## SYNPO2L Synaptopodin 2 like in Sus scrofa [ENSSSCP00000010984]

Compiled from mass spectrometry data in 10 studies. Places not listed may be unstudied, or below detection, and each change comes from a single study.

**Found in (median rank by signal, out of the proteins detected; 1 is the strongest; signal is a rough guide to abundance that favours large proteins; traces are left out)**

  longissimus dorsi muscle; #360 of 5100 (1 study)
  skeletal muscle; #140 of 780 (1 study)
  skeletal muscle; #280 of 1900 (2 studies, 230 to 330)
  heart left ventricle; #280 of 1300 (1 study)
  heart; #350 of 1400 (1 study)
  fermented sausage (Sus scrofa with Lactococcus lactis); #420 of 1900 (1 study)
  heart; #520 of 2400 (1 study)
  right atrium; #1200 of 5200 (1 study)
  left atrium; #1300 of 5200 (1 study)
  right ventricle; #1400 of 5000 (1 study)
  left ventricle; #1500 of 5000 (1 study)

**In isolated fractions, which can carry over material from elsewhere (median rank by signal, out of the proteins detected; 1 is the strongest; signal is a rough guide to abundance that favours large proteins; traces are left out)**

  meat exudate, peptides below 10 kDa; #30 of 99 (1 study)
  heart, extracellular matrix; #120 of 530 (1 study)

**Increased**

  6 months vs 0 months old, large-body Lijiang pigs, in longissimus dorsi muscle of large-body Lijiang pigs: 2.5x (n=3)
  6 months vs 0 months old, small-body Lijiang pigs, in longissimus dorsi muscle of small-body Lijiang pigs: 2.4x (n=3)

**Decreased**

  storage at -2 C for 25 days vs fresh, in exudate from pork longissimus lumborum muscle, peptides below 10 kDa: 4.3x (n=3)
  Duchenne muscular dystrophy model (DMD exon 52 deletion) vs wild type, in skeletal muscle (tibialis cranialis) of 3.5-month-old pigs: 2.1x (n=3)